== PA14_12980, Possible membrane protein in Pseudomonas aeruginosa [A0A0H2ZFK3] ==

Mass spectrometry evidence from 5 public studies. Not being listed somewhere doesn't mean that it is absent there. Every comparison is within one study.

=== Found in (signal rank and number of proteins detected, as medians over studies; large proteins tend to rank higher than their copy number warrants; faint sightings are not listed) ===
cultured cells | #1400 of 2600 (4 studies, 1000 to 2000)

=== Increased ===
Pseudomonas aeruginosa PA14 liquid cultures; 6 h vs 1 h of growth: 1.7x (n=4)

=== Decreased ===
Pseudomonas aeruginosa UCBPP-PA14 cells in MOPS minimal medium; nutrient-replete growth vs 48 h nitrogen starvation: 4.5x (n=4)